Title: Protein composition of native pig mammary tissue (rows 1–360 of 2165)

Breast (mammary) tissue from domestic pigs was analysed by label-free proteomics as the untreated reference for decellularization. Mammary tissue combines milk-producing epithelium, fat, connective tissue and blood vessels.

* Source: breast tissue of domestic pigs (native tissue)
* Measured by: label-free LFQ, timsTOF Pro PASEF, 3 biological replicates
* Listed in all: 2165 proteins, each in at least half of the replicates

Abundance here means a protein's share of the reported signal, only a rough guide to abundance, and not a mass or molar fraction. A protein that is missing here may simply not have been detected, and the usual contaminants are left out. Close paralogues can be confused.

* ALB, Albumin: 3.5%
* A0A5G2QXT5, Ig-like domain-containing protein: 2%
* ACTG1, Uncharacterized protein: 1.7%
* VIM, Vimentin: 1.6%
* HBB, Hemoglobin subunit beta: 1.4%
* H1-3, Histone H2B: 1.2%
* ACTC1, Actin alpha cardiac muscle 1: 1.1%
* A0A287BAB3, Ig-like domain-containing protein: 1%
* COL1A1, Collagen alpha-1(I) chain preproprotein: 0.99%
* TF, Serotransferrin: 0.96%
* COL6A3, Collagen type VI alpha 3 chain: 0.96%
* P62802, Histone H4: 0.87%
* WDR1, WD repeat domain 1: 0.86%
* COL6A1, Uncharacterized protein: 0.85%
* A0A286ZNH4, Ig-like domain-containing protein: 0.83%
* NNT, Proton-translocating NAD(P)(+) transhydrogenase: 0.8%
* HNRNPM, Heterogeneous nuclear ribonucleoprotein M: 0.78%
* GAPDH, Glyceraldehyde-3-phosphate dehydrogenase: 0.77%
* DPYSL2, Dihydropyrimidinase-related protein 2: 0.75%
* ANXA2, Annexin: 0.66%
* CAVIN1, Caveolae associated protein 1: 0.66%
* CFH, Uncharacterized protein: 0.66%
* LUM, Lumican: 0.65%
* COL6A2, Collagen type VI alpha 2 chain: 0.64%
* A0A287A4Y3, Ig-like domain-containing protein: 0.62%
* TNXB, Uncharacterized protein: 0.59%
* HBA, Hemoglobin subunit alpha: 0.57%
* A0A287ATT2, Ig-like domain-containing protein: 0.57%
* C3, C3-beta-c: 0.56%
* COL14A1, Collagen type XIV alpha 1 chain: 0.53%
* FLNA, Filamin A: 0.51%
* LOC100520329, Amine oxidase: 0.5%
* HPX, Hemopexin: 0.5%
* HSPA5, 78 kDa glucose-regulated protein: 0.5%
* FASN, Beta-ketoacyl-[acyl-carrier-protein] synthase I: 0.47%
* KRT8, Keratin 8: 0.47%
* APOA1, Apolipoprotein A-I: 0.46%
* LOC100513601, Ig-like domain-containing protein: 0.44%
* ENO3, Beta-enolase: 0.44%
* TUBA1B, Tubulin alpha-1B chain: 0.43%
* H2AC20, Histone H2A: 0.43%
* DCN, Decorin: 0.42%
* ANXA1, Annexin: 0.41%
* HSP90AB1, HATPase_c domain-containing protein: 0.4%
* CAV1, Caveolin: 0.39%
* EHD2, EH domain containing 2: 0.38%
* YWHAZ, 14-3-3 protein zeta/delta: 0.38%
* LGALS1, Galectin: 0.38%
* ENO1, 2-phospho-D-glycerate hydro-lyase: 0.38%
* A0A287B5C1, Uncharacterized protein: 0.37%
* SPTBN1, Spectrin beta chain: 0.37%
* CKM, Creatine kinase M-type: 0.36%
* GALNT2, Polypeptide N-acetylgalactosaminyltransferase: 0.35%
* ALDOC, Fructose-bisphosphate aldolase: 0.34%
* SERPINH1, Collagen-binding protein: 0.33%
* A2M, Uncharacterized protein: 0.33%
* PZP, Uncharacterized protein: 0.33%
* TUBB4B, Tubulin beta chain: 0.33%
* CALU, Calumenin: 0.33%
* ALDOA, Fructose-bisphosphate aldolase: 0.33%
* LMNA, Prelamin-A/C: 0.33%
* TGFBI, Transforming growth factor-beta-induced protein ig-h3: 0.32%
* HSPA8, Uncharacterized protein: 0.32%
* COL12A1, Collagen type XII alpha 1 chain: 0.31%
* AHSG, Alpha-2-HS-glycoprotein: 0.31%
* FGB, Fibrinogen beta chain: 0.31%
* ASPN, Asporin: 0.31%
* ANXA5, Annexin: 0.31%
* PLIN1, Perilipin 1: 0.28%
* EEF1A1, Elongation factor 1-alpha: 0.27%
* MYH11, Myosin-11: 0.27%
* ATP5F1B, ATP synthase subunit beta: 0.27%
* TUBB, Tubulin beta chain: 0.27%
* CFB, Complement factor B: 0.26%
* FGG, Fibrinogen gamma chain: 0.25%
* SPTAN1, Spectrin alpha, non-erythrocytic 1: 0.25%
* FGA, Fibrinogen alpha chain: 0.25%
* ACLY, ATP-citrate synthase: 0.25%
* PKM, Multifunctional fusion protein: 0.25%
* H3-3A, Histone H3.3: 0.25%
* OGN, Mimecan: 0.24%
* GSN, Gelsolin: 0.24%
* MYH10, Myosin motor domain-containing protein: 0.24%
* GC, Gc-globulin: 0.23%
* TPI1, Triosephosphate isomerase: 0.23%
* PON2, Paraoxonase 2: 0.23%
* COL1A2, Collagen type I alpha 2 chain: 0.22%
* LOC106504545, SERPIN domain-containing protein: 0.22%
* LAMC1, Laminin subunit gamma 1: 0.21%
* FBN1, Fibrillin-1: 0.21%
* TKT, Transketolase: 0.21%
* SERPINC1, Antithrombin-III: 0.21%
* HRG, Histidine rich glycoprotein: 0.21%
* PC, Pyruvate carboxylase: 0.21%
* PPIA, Peptidyl-prolyl cis-trans isomerase A: 0.2%
* MDH2, Malate dehydrogenase, mitochondrial: 0.2%
* FLNC, Filamin C: 0.19%
* CA3, Carbonic anhydrase: 0.19%
* S100A10, Protein S100-A10: 0.19%
* FN1, Fibronectin: 0.19%
* COL4A2, Collagen type IV alpha 2 chain: 0.19%
* RETSAT, All-trans-retinol 13,14-reductase: 0.19%
* HP, Haptoglobin: 0.19%
* NID2, Nidogen 2: 0.18%
* PGK1, Phosphoglycerate kinase: 0.18%
* MFAP4, Microfibril associated protein 4: 0.18%
* A0A075B7H9, Ig-like domain-containing protein: 0.17%
* GSTP1, Glutathione S-transferase P: 0.17%
* PDIA3, Protein disulfide-isomerase: 0.17%
* MSN, Moesin: 0.17%
* A1BG, Alpha-1B-glycoprotein: 0.16%
* LDHB, L-lactate dehydrogenase B chain: 0.16%
* C4A, C4a anaphylatoxin: 0.16%
* PDIA6, Protein disulfide-isomerase A6: 0.16%
* SULT1E1, Sulfotransferase: 0.16%
* KRT7, Keratin 7: 0.16%
* H2BC11, Histone H2B: 0.16%
* APOH, Apolipoprotein H: 0.16%
* RPS27A, 40S ribosomal protein S27a: 0.16%
* IQGAP1, Uncharacterized protein: 0.16%
* FKBP11, Peptidylprolyl isomerase: 0.16%
* CANX, Calnexin: 0.16%
* PGD, 6-phosphogluconate dehydrogenase, decarboxylating: 0.16%
* HSPD1, 60 kDa chaperonin: 0.16%
* ATP5F1A, ATP synthase subunit alpha: 0.16%
* ORM1, Alpha-1-acid glycoprotein: 0.16%
* CYB5B, Cytochrome b5 type B: 0.15%
* CAVIN2, Caveolae associated protein 2: 0.15%
* MYL12A, Myosin regulatory light chain 12B: 0.15%
* PDHB, Pyruvate dehydrogenase E1 component subunit beta: 0.15%
* SERPINA1, Alpha-1-antitrypsin: 0.15%
* HSP90AA1, Heat shock protein HSP 90-alpha: 0.15%
* FH, Fumarate hydratase, mitochondrial: 0.14%
* PLEC, Plectin: 0.14%
* GET3: 0.14%
* PFKP, ATP-dependent 6-phosphofructokinase: 0.14%
* HSPB1, Heat shock protein beta-1: 0.14%
* ANXA6, Annexin: 0.14%
* TLN1, Talin 1: 0.14%
* MDH1, Malate dehydrogenase, cytoplasmic: 0.14%
* ITIH4, Inter-alpha-trypsin inhibitor heavy chain H4: 0.13%
* CP, Uncharacterized protein: 0.13%
* CLIC1, Chloride intracellular channel protein: 0.13%
* GPI, Glucose-6-phosphate isomerase: 0.13%
* AGPAT1, 1-acyl-sn-glycerol-3-phosphate acyltransferase: 0.13%
* TAGLN, Transgelin: 0.13%
* HNRNPK, Heterogeneous nuclear ribonucleoprotein K: 0.13%
* VCL, Vinculin: 0.13%
* RACK1, Small ribosomal subunit protein RACK1: 0.13%
* ADIPOQ, Adiponectin: 0.13%
* COL6A6, Uncharacterized protein: 0.13%
* NID1, Nidogen 1: 0.13%
* HNRNPA2B1, Heterogeneous nuclear ribonucleoproteins A2/B1: 0.12%
* ACADS, Short-chain-specific acyl-CoA dehydrogenase, mitochondrial: 0.12%
* BCAM, Basal cell adhesion molecule: 0.12%
* CALM3, Uncharacterized protein: 0.12%
* THY1, Thy-1 antigen: 0.12%
* NES, Nestin: 0.12%
* TTR, Transthyretin: 0.12%
* ACTN4, Actinin alpha 4: 0.12%
* HNRNPD, Heterogeneous nuclear ribonucleoprotein D: 0.12%
* PGAM2, Phosphoglycerate mutase: 0.12%
* CFL1, Cofilin-1: 0.12%
* A0A287BH28, Ig-like domain-containing protein: 0.12%
* HNRNPU, Heterogeneous nuclear ribonucleoprotein U: 0.12%
* PGM1, Phosphoglucomutase 1: 0.12%
* LOC100622780, Thymopoietin: 0.12%
* FABP4, Fatty acid-binding protein, adipocyte: 0.12%
* CAP1, Adenylyl cyclase-associated protein: 0.11%
* AK1, Adenylate kinase isoenzyme 1: 0.11%
* MYH4, Myosin-4: 0.11%
* LAMB1, Laminin subunit beta 1: 0.11%
* RTN4, Reticulon: 0.11%
* COL3A1, Collagen type III alpha 1 chain: 0.11%
* CCT3, T-complex protein 1 subunit gamma: 0.11%
* F2, Prothrombin: 0.11%
* HSP90B1, Endoplasmin: 0.11%
* KRT18, Keratin 18: 0.11%
* P4HB, Protein disulfide-isomerase: 0.11%
* BGN, Biglycan: 0.11%
* SELENBP1, Selenium binding protein 1: 0.11%
* PGAM1, Phosphoglycerate mutase: 0.11%
* LAMA4, Uncharacterized protein: 0.11%
* PRPF8, Pre-mRNA processing factor 8: 0.11%
* FABP3, Fatty acid-binding protein, heart: 0.11%
* ALDH1A1, Aldehyde dehydrogenase 1 family member A1: 0.1%
* AHNAK, AHNAK nucleoprotein: 0.1%
* GDI2, Rab GDP dissociation inhibitor: 0.1%
* IDH3A, Isocitrate dehydrogenase: 0.1%
* PYGM, Alpha-1,4 glucan phosphorylase: 0.1%
* A0A287B626, Uncharacterized protein: 0.1%
* VCP, 15S Mg(2+)-ATPase p97 subunit: 0.1%
* CLU, Clusterin: 0.1%
* PFN1, Profilin: 0.1%
* MYOF, Myoferlin: 0.1%
* HSPA12A, Heat shock protein family A (Hsp70) member 12A: 0.1%
* FBLN5, Fibulin-5: 0.1%
* CDH13, Cadherin-13: 0.1%
* PEBP1, Uncharacterized protein: 0.1%
* CLTC, Clathrin heavy chain: 0.1%
* RPS18, Small ribosomal subunit protein uS13: 0.1%
* LOC100156325, SERPIN domain-containing protein: 0.1%
* TNC, Tenascin: 0.099%
* GPD1, Glycerol-3-phosphate dehydrogenase: 0.098%
* TLN2, Uncharacterized protein: 0.098%
* ITGA6, Integrin subunit alpha 6: 0.098%
* CD36, Glycoprotein IIIb: 0.098%
* PARK7, Maillard deglycase: 0.097%
* GNB1, G protein subunit beta 1: 0.097%
* CRK, 14_3_3 domain-containing protein: 0.096%
* CAVIN3, Caveolae associated protein 3: 0.096%
* CALR, Calreticulin: 0.095%
* RPS3A, 40S ribosomal protein S3a: 0.094%
* TMEM43, Transmembrane protein 43: 0.093%
* CSN1S1, Alpha-S1-casein: 0.092%
* SLC25A1, Solute carrier family 25 member 1: 0.092%
* VAT1, Synaptic vesicle membrane protein VAT-1 homolog: 0.091%
* ASPH, Aspartate beta-hydroxylase: 0.091%
* VDAC2, Non-selective voltage-gated ion channel VDAC2: 0.09%
* RAB1A, Ras-related protein Rab-1A: 0.09%
* EEF2, Eukaryotic translation elongation factor 2: 0.09%
* VDAC1, Non-selective voltage-gated ion channel VDAC1: 0.09%
* CAPN2, Calcium-activated neutral proteinase 2: 0.09%
* OXCT1, Succinyl-CoA:3-ketoacid-coenzyme A transferase: 0.09%
* ACACA, Acetyl-CoA carboxylase 1: 0.089%
* PRDX6, Peroxiredoxin-6: 0.088%
* VCAN, Uncharacterized protein: 0.088%
* RPLP0, Large ribosomal subunit protein uL10: 0.086%
* CD81, Tetraspanin: 0.086%
* TPM3, Tropomyosin alpha-3 chain: 0.086%
* HNRNPA1, Helix-destabilizing protein: 0.086%
* LDHA, L-lactate dehydrogenase A chain: 0.086%
* UBA1, Ubiquitin-activating enzyme E1: 0.086%
* CLDN1, Claudin: 0.085%
* BIN1, Bridging integrator 1: 0.085%
* UQCRC1, Ubiquinol-cytochrome c reductase core protein 1: 0.085%
* SUN2, Sad1 and UNC84 domain containing 2: 0.084%
* NCL, Nucleolin: 0.084%
* ACSL1, Acyl-CoA synthetase long chain family member 1: 0.084%
* ME1, Malic enzyme: 0.084%
* RPSA, 40S ribosomal protein SA: 0.082%
* ALDH9A1, 4-trimethylaminobutyraldehyde dehydrogenase: 0.082%
* SERPINF1, Pigment epithelium-derived factor: 0.082%
* AKR1A1, Aldo-keto reductase family 1 member A1: 0.082%
* ITIH1, Inter-alpha-trypsin inhibitor heavy chain H1: 0.081%
* COL5A1, Collagen type V alpha 1 chain: 0.08%
* RRBP1, Ribosome binding protein 1: 0.08%
* PLG, Plasminogen: 0.08%
* FSCN1, Fascin: 0.08%
* Q29550, Liver carboxylesterase: 0.08%
* COL5A2, Collagen type V alpha 2 chain: 0.079%
* NME2, Nucleoside diphosphate kinase: 0.079%
* ITIH2, Inter-alpha-trypsin inhibitor heavy chain H2: 0.078%
* PPIB, Peptidyl-prolyl cis-trans isomerase: 0.078%
* MT-CO2, Cytochrome c oxidase subunit 2: 0.077%
* HYOU1, Hypoxia up-regulated 1: 0.076%
* VTN, Vitronectin: 0.076%
* PRDX3, Peroxiredoxin 3: 0.076%
* H1-4, H1.4 linker histone, cluster member: 0.075%
* RPN2, Dolichyl-diphosphooligosaccharide--protein glycosyltransferase subunit 2: 0.075%
* HSPG2, Heparan sulfate proteoglycan 2: 0.075%
* PRELP, Prolargin: 0.074%
* IDH1, Isocitrate dehydrogenase: 0.074%
* RAB6A, Uncharacterized protein: 0.074%
* ILF3, Interleukin enhancer binding factor 3: 0.074%
* CAT, Catalase: 0.074%
* YWHAB, Tyrosine 3-monooxygenase/tryptophan 5-monooxygenase activation protein beta: 0.074%
* LMNB1, Lamin B1: 0.073%
* ECHS1, Enoyl-CoA hydratase, mitochondrial: 0.073%
* SRSF7, Serine and arginine rich splicing factor 7: 0.073%
* A0A286ZYQ7, Ig-like domain-containing protein: 0.073%
* PLIN4, Perilipin 4: 0.072%
* METTL16, U6 small nuclear RNA (adenine-(43)-N(6))-methyltransferase: 0.072%
* CS, Citrate synthase, mitochondrial: 0.071%
* PRDX2, Peroxiredoxin-2: 0.071%
* MYO1C, Myosin IC: 0.07%
* ITGB1, Integrin beta-1: 0.07%
* TPM1, Tropomyosin alpha-1 chain: 0.069%
* CES1, Carboxylic ester hydrolase: 0.069%
* DHDH, Trans-1,2-dihydrobenzene-1,2-diol dehydrogenase: 0.069%
* UNC45A, Unc-45 myosin chaperone A: 0.069%
* HSD17B4, Hydroxysteroid 17-beta dehydrogenase 4: 0.069%
* SND1, Staphylococcal nuclease domain-containing protein: 0.069%
* RHOA, Ras homolog family member A: 0.068%
* SLC25A6, ADP/ATP translocase: 0.068%
* SYNCRIP, Uncharacterized protein: 0.067%
* PYGL, Alpha-1,4 glucan phosphorylase: 0.067%
* SERPIND1, Serpin family D member 1: 0.067%
* APOE, Apolipoprotein E: 0.067%
* RPN1, Dolichyl-diphosphooligosaccharide--protein glycosyltransferase subunit 1: 0.067%
* DDX3X, RNA helicase: 0.066%
* RAD21, RAD21 cohesin complex component: 0.066%
* SRSF1, Serine/arginine-rich splicing factor 1: 0.066%
* ACO1, Citrate hydro-lyase: 0.065%
* CKAP4, Cytoskeleton associated protein 4: 0.065%
* HSP70.2, Heat shock protein 70.2: 0.065%
* TPM4, Tropomyosin alpha-4 chain: 0.065%
* SFPQ, Splicing factor proline and glutamine rich: 0.065%
* ITPR3, Inositol 1,4,5-trisphosphate receptor type 3: 0.064%
* TGM2, Transglutaminase 2: 0.064%
* RPS3, Small ribosomal subunit protein uS3: 0.064%
* MYL6, Myosin light polypeptide 6: 0.064%
* CCT2, CCT-beta: 0.063%
* RPS5, 40S ribosomal protein S5: 0.063%
* HNRNPH1, Heterogeneous nuclear ribonucleoprotein H1: 0.063%
* NPM1, Nucleophosmin: 0.063%
* SERPINF2, Serpin family F member 2: 0.063%
* OLFML3, Olfactomedin-like protein 3: 0.063%
* PCYOX1, Prenylcysteine oxidase 1: 0.062%
* HSD17B12, Hydroxysteroid 17-beta dehydrogenase 12: 0.062%
* CTSD, Cathepsin D: 0.062%
* ERP29, Endoplasmic reticulum resident protein 29: 0.062%
* LTF, Lactotransferrin: 0.062%
* WDR82, WD repeat domain 82: 0.062%
* SEPTIN2, Septin: 0.061%
* DPYSL3, Dihydropyrimidinase like 3: 0.061%
* RPS16, 40S ribosomal protein S16: 0.06%
* RPL18, 60S ribosomal protein L18: 0.06%
* RAN, GTP-binding nuclear protein Ran: 0.06%
* FETUB, Fetuin B: 0.06%
* FBLN2, Uncharacterized protein: 0.06%
* RTCB, RNA-splicing ligase RtcB homolog: 0.06%
* MFGE8, Lactadherin: 0.059%
* ACADSB, Acyl-CoA dehydrogenase short/branched chain: 0.059%
* S100A1, Protein S100-A1: 0.059%
* FLNB, Filamin B: 0.059%
* DSP, Desmoplakin: 0.059%
* POSTN, Periostin: 0.059%
* LAMB2, Laminin subunit beta 2: 0.059%
* RPS8, 40S ribosomal protein S8: 0.059%
* G6PD, Glucose-6-phosphate 1-dehydrogenase: 0.058%
* EIF4A1, RNA helicase: 0.058%
* HMGB1, High mobility group protein 1: 0.058%
* MYH9, Myosin heavy chain 9: 0.058%
* RPS24, 40S ribosomal protein S24: 0.057%
* TMED10, Transmembrane emp24 domain-containing protein 10: 0.057%
* RCN3, Reticulocalbin 3: 0.057%
* HADH, Hydroxyacyl-coenzyme A dehydrogenase, mitochondrial: 0.057%
* BLMH, Bleomycin hydrolase: 0.057%
* MRC2, Mannose receptor C type 2: 0.057%
* YWHAG, Uncharacterized protein: 0.057%
* TNS1, Uncharacterized protein: 0.057%
* HK1, Hexokinase: 0.056%
* EEF1G, Elongation factor 1-gamma: 0.056%
* CDC37, Hsp90 chaperone protein kinase-targeting subunit: 0.056%
* TXNDC5, Thioredoxin domain containing 5: 0.056%
* ARHGDIA, Rho GDP dissociation inhibitor alpha: 0.055%
* PON3, Paraoxonase 3: 0.055%
* CYB5R3, NADH-cytochrome b5 reductase 3: 0.055%
* C8A, Complement C8 alpha chain: 0.054%
* ATP1A1, Sodium/potassium-transporting ATPase subunit alpha: 0.054%
* RPL7, Ribosomal protein L7: 0.054%
* RPL4, 60S ribosomal protein L4: 0.054%
* HSPA9, 75 kDa glucose-regulated protein: 0.054%
* LOC100158003, Tubulin alpha chain: 0.054%
* ALDH1A3, Aldehyde dehydrogenase 1 family member A3: 0.054%
* PCOLCE, Procollagen C-endopeptidase enhancer: 0.053%
* PRKCSH, Glucosidase 2 subunit beta: 0.053%
* AGT, Angiotensin 1-10: 0.053%
* RPL12, 60S ribosomal protein L12: 0.053%

Plasma proteins rank high, including albumin, immunoglobulin domains, hemoglobin, serotransferrin, hemopexin and complement C3, so the tissue held much blood. Mammary identity shows in beta-lactoglobulin, a whey milk protein, in keratin 8 of the luminal epithelium, and in fatty acid synthase. Beta-enolase and cardiac-type actin point to some adjacent muscle.